Title: Mouse RAW 264.7 macrophage proteins captured by an RNA:DNA hybrid versus single-stranded interferon-stimulatory DNA

Lysates of RAW 264.7 mouse macrophages were incubated with an RNA:DNA hybrid formed on the interferon-stimulatory DNA (ISD) sequence, and bound proteins were compared with those retained by single-stranded ISD DNA. RNA:DNA hybrids arise during reverse transcription of retroviruses and during replication of some DNA viruses, and can be sensed by the innate immune system.

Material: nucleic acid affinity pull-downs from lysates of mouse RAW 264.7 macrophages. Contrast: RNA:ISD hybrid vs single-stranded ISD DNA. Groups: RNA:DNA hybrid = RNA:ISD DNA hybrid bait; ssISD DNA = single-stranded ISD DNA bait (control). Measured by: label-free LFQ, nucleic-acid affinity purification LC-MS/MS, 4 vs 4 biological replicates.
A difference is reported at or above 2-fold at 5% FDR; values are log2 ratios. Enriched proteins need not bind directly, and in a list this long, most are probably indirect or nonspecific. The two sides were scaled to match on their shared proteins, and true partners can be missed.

Of 457 proteins compared, 120 were enriched.

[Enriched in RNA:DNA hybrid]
Ewsr1 – RNA-binding protein EWS [Q61545]	+10.6, 4/4 agree
Hnrnpul1 – Heterogeneous nuclear ribonucleoprotein U-like protein 1 [Q8VDM6]	+9.2, 4/4 agree
Fus – RNA-binding protein FUS [P56959]	+8.1, 4/4 agree
Npm1 – Nucleophosmin [Q61937]	+8.1, 4/4 agree
Taf15 – TAF15 RNA polymerase II, TATA box binding protein (TBP)-associated factor [Q8BQ46]	+7.9, 4/4 agree
Sfpq – Splicing factor, proline- and glutamine-rich [Q8VIJ6]	+7.0, 4/4 agree
Khdrbs1 – KH domain-containing, RNA-binding, signal transduction-associated protein 1 [Q60749]	+6.1, 4/4 agree
Ubap2l – Ubiquitin-associated protein 2-like [Q80X50]	+5.7, 4/4 agree
Hnrnpk – Heterogeneous nuclear ribonucleoprotein K [P61979]	+5.7, 4/4 agree
Cdkn2aip – CDKN2A-interacting protein [Q8BI72]	+5.7, 4/4 agree
Ddx1 – ATP-dependent RNA helicase DDX1 [Q91VR5]	+5.4, 4/4 agree
Lrrc59 – Leucine-rich repeat-containing protein 59 [Q922Q8]	+5.3, 4/4 agree
Xrn1 – 5'-3' exoribonuclease 1 [P97789]	+5.2, 4/4 agree
Caprin1 – Caprin-1 [Q60865]	+5.1, 4/4 agree
Eea1 – Early endosome antigen 1 [Q8BL66]	+4.4, 4/4 agree
Luc7l2 – Putative RNA-binding protein Luc7-like 2 [Q7TNC4]	+4.2, 4/4 agree
Rtcb – RNA-splicing ligase RtcB homolog [Q99LF4]	+4.0, 4/4 agree
Syncrip – Heterogeneous nuclear ribonucleoprotein Q [Q7TMK9]	+4.0, 4/4 agree
U2surp – U2 snRNP-associated SURP motif-containing protein [Q6NV83]	+3.9, 4/4 agree
Cpsf6 – Cleavage and polyadenylation specificity factor subunit 6 [Q6NVF9]	+3.7, 4/4 agree
Rfc3 – Replication factor C subunit 3 [Q8R323]	+3.7, 4/4 agree
Nono – Non-POU domain-containing octamer-binding protein [Q99K48]	+3.6, 4/4 agree
Atp5if1 – ATPase inhibitor, mitochondrial [O35143]	+3.6, 3/3 agree
Rcc2 – Protein RCC2 [Q8BK67]	+3.5, 4/4 agree
Cdkn2aipnl – CDKN2AIP N-terminal-like protein [Q9D211]	+3.4, 4/4 agree
Aptx – Aprataxin [Q7TQC5]	+3.4, 4/4 agree
Rfc2 – Replication factor C subunit 2 [Q9WUK4]	+3.4, 4/4 agree
Top1 – DNA topoisomerase 1 [Q04750]	+3.4, 4/4 agree
Rfc4 – Replication factor C subunit 4 [Q99J62]	+3.1, 4/4 agree
Rfc5 – Replication factor C subunit 5 [Q9D0F6]	+3.1, 4/4 agree
Rfc1 – Replication factor C subunit 1 [P35601]	+3.0, 4/4 agree
Ubtf – Nucleolar transcription factor 1 [P25976]	+2.7, 4/4 agree
Map4 – Microtubule-associated protein 4 [P27546]	+2.6, 4/4 agree
Hnrnpa2b1 – Heterogeneous nuclear ribonucleoproteins A2/B1 [O88569]	+2.5, 4/4 agree
Frg1 – Protein FRG1 [P97376]	+2.4, 4/4 agree
Rbm14 – RNA-binding protein 14 [Q8C2Q3]	+2.2, 4/4 agree
Snrpc – U1 small nuclear ribonucleoprotein C [Q62241]	+2.2, 4/4 agree
Raver1 – Ribonucleoprotein PTB-binding 1 [Q9CW46]	+2.2, 4/4 agree
Ddx5 – Probable ATP-dependent RNA helicase DDX5 [Q61656]	+2.2, 4/4 agree
Vwa5a – von Willebrand factor A domain-containing protein 5A [Q99KC8]	+2.1, 3/3 agree
Parp2 – Poly [ADP-ribose] polymerase 2 [O88554]	+2.1, 4/4 agree
Sarnp – SAP domain-containing ribonucleoprotein [Q9D1J3]	+2.1, 4/4 agree
Rnaseh1 – Ribonuclease H1 [O70338]	+2.1, 4/4 agree
Xrn2 – 5'-3' exoribonuclease 2 [Q9DBR1]	+2.1, 4/4 agree
Rpl22 – Large ribosomal subunit protein eL22 [P67984]	+2.1, 4/4 agree
Ssbp1 – Single-stranded DNA-binding protein, mitochondrial [Q9CYR0]	+2.1, 4/4 agree
Snrpb/Snrpn – Small nuclear ribonucleoprotein-associated protein B [P27048]	+2.0, 4/4 agree
Srrm1 – Serine/arginine repetitive matrix protein 1 [Q52KI8]	+2.0, 4/4 agree
Snrpf – Small nuclear ribonucleoprotein F [P62307]	+2.0, 4/4 agree
Zc3hav1 – Zinc finger CCCH-type antiviral protein 1 [Q3UPF5]	+2.0, 4/4 agree
Igf2bp3 – Insulin-like growth factor 2 mRNA-binding protein 3 [Q9CPN8]	+2.0, 4/4 agree
Pol – Retrovirus-related Pol polyprotein [P10400]	+2.0, 4/4 agree
Hnrnpa3 – Heterogeneous nuclear ribonucleoprotein A3 [Q8BG05]	+1.7, 4/4 agree
Serbp1 – SERPINE1 mRNA-binding protein 1 [Q9CY58]	+1.7, 4/4 agree
Sgpl1 – Sphingosine-1-phosphate lyase 1 [Q8R0X7]	+1.7, 4/4 agree
Rrp1b – Ribosomal RNA processing protein 1 homolog B [Q91YK2]	+1.7, 4/4 agree
U2af2 – Splicing factor U2AF 65 kDa subunit [P26369]	+1.7, 4/4 agree
Rbm27 – RNA-binding protein 27 [Q5SFM8]	+1.7, 4/4 agree
Gm6793 – Heterogeneous nuclear ribonucleoprotein A3 [B2RXM2]	+1.6, 4/4 agree
Pspc1 – Paraspeckle component 1 [Q8R326]	+1.6, 4/4 agree
Tcof1 – Treacle protein [O08784]	+1.6, 4/4 agree
Creb1 – Cyclic AMP-responsive element-binding protein 1 [Q01147]	+1.6, 4/4 agree
Atf1 – Cyclic AMP-dependent transcription factor ATF-1 [P81269]	+1.6, 4/4 agree
Nufip2 – FMR1-interacting protein NUFIP2 [Q5F2E7]	+1.6, 4/4 agree
Rpl12 – Large ribosomal subunit protein uL11 [P35979]	+1.5, 4/4 agree
Nolc1 – Nucleolar and coiled-body phosphoprotein 1 [E9Q5C9]	+1.5, 4/4 agree
Mitf – Microphthalmia-associated transcription factor [Q08874]	+1.5, 4/4 agree
Rps14 – Small ribosomal subunit protein uS11 [P62264]	+1.4, 4/4 agree
Rpl15 – Large ribosomal subunit protein eL15 [Q9CZM2]	+1.4, 4/4 agree
Rps21 – Small ribosomal subunit protein eS21 [Q9CQR2]	+1.4, 4/4 agree
Fbl – rRNA 2'-O-methyltransferase fibrillarin [P35550]	+1.4, 3/3 agree
Rpl13 – Large ribosomal subunit protein eL13 [P47963]	+1.3, 4/4 agree
Rpl7a – Large ribosomal subunit protein eL8 [P12970]	+1.3, 4/4 agree
Hnrnpa1 – Heterogeneous nuclear ribonucleoprotein A1 [P49312]	+1.3, 4/4 agree
U2af1 – Splicing factor U2AF 35 kDa subunit [Q9D883]	+1.3, 4/4 agree
Utp14a – U3 small nucleolar RNA-associated protein 14 homolog A [Q640M1]	+1.3, 4/4 agree
Alyref/Alyref2 – THO complex subunit 4 [O08583]	+1.3, 4/4 agree
Rps27 – Small ribosomal subunit protein eS27 [Q6ZWU9]	+1.2, 4/4 agree
H1-5 – Histone H1.5 [P43276]	+1.2, 4/4 agree
Lsm4 – U6 snRNA-associated Sm-like protein LSm4 [Q9QXA5]	+1.2, 4/4 agree
Junb – Transcription factor JunB [P09450]	+1.2, 4/4 agree
Rpl29 – Large ribosomal subunit protein eL29 [P47915]	+1.2, 4/4 agree
Ddx20 – Probable ATP-dependent RNA helicase DDX20 [Q9JJY4]	+1.2, 4/4 agree
Mybbp1a – Myb-binding protein 1A [Q7TPV4]	+1.2, 4/4 agree
Jdp2 – Jun dimerization protein 2 [P97875]	+1.2, 4/4 agree
Jun – Transcription factor Jun [P05627]	+1.2, 4/4 agree
Rps3 – Small ribosomal subunit protein uS3 [P62908]	+1.1, 4/4 agree
Mogs – Mannosyl-oligosaccharide glucosidase [Q80UM7]	+1.1, 4/4 agree
Cdv3 – Protein CDV3 [Q4VAA2]	+1.1, 3/3 agree
Rpsa – Small ribosomal subunit protein uS2 [P14206]	+1.1, 4/4 agree
Rps8 – Small ribosomal subunit protein eS8 [P62242]	+1.0, 4/4 agree

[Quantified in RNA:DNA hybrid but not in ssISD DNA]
Celf2 – CUGBP Elav-like family member 2 [Q9Z0H4]	4/4 replicates
Celf1 – CUGBP Elav-like family member 1 [P28659]	4/4 replicates
Znf346 – Zinc finger protein 346 [Q9R0B7]	4/4 replicates
Tma7 – Translation machinery-associated protein 7 [Q8K003]	4/4 replicates
Znf385a – Zinc finger protein 385A [Q8VD12]	4/4 replicates
Ifit1 – Antiviral innate immune response effector IFIT1 [Q64282]	4/4 replicates
Pum2 – Pumilio homolog 2 [Q80U58]	4/4 replicates
Nudt21 – Cleavage and polyadenylation specificity factor subunit 5 [Q9CQF3]	4/4 replicates
Ythdc2 – 3'-5' RNA helicase YTHDC2 [B2RR83]	4/4 replicates
Fubp3 – Far upstream element (FUSE) binding protein 3 [Q3TIX6]	4/4 replicates
Unk – RING finger protein unkempt homolog [Q8BL48]	4/4 replicates
Stau1 – Double-stranded RNA-binding protein Staufen homolog 1 [Q9Z108]	4/4 replicates
Zcchc4 – rRNA N(6)-adenosine-methyltransferase ZCCHC4 [Q8BKW4]	4/4 replicates
Zmat3 – Zinc finger matrin-type protein 3 [O54836]	4/4 replicates
RTRAF – RNA transcription, translation and transport factor protein [Q9CQE8]	4/4 replicates
Pin4 – Peptidyl-prolyl cis-trans isomerase NIMA-interacting 4 [Q9CWW6]	4/4 replicates
Ilf3 – Interleukin enhancer-binding factor 3 [Q9Z1X4]	4/4 replicates
Serf2/Serf1 – Small EDRK-rich factor 2 [P84102]	4/4 replicates
Rrbp1 – Ribosome-binding protein 1 [Q99PL5]	4/4 replicates
Samd9l – Sterile alpha motif domain-containing protein 9-like [Q69Z37]	4/4 replicates
Trim56 – E3 ubiquitin-protein ligase TRIM56 [Q80VI1]	4/4 replicates
Prkra – Interferon-inducible double-stranded RNA-dependent protein kinase activator A [Q9WTX2]	4/4 replicates
Nsun2 – RNA cytosine C(5)-methyltransferase NSUN2 [Q1HFZ0]	4/4 replicates
Poll – DNA polymerase lambda [Q9QXE2]	4/4 replicates
Ddx21 – Nucleolar RNA helicase 2 [Q9JIK5]	4/4 replicates
Ppib – Peptidyl-prolyl cis-trans isomerase B [P24369]	4/4 replicates
Fen1 – Flap endonuclease 1 [P39749]	4/4 replicates
Drg1 – Developmentally-regulated GTP-binding protein 1 [P32233]	4/4 replicates
Khsrp – Far upstream element-binding protein 2 [Q3U0V1]	4/4 replicates

The FET family proteins EWS, FUS and TAF15 lead the list, together with many heterogeneous nuclear ribonucleoproteins and the paraspeckle proteins SFPQ and NONO. Several replication factor C subunits and aprataxin, which act at nucleic-acid junctions and nicks, are also enriched.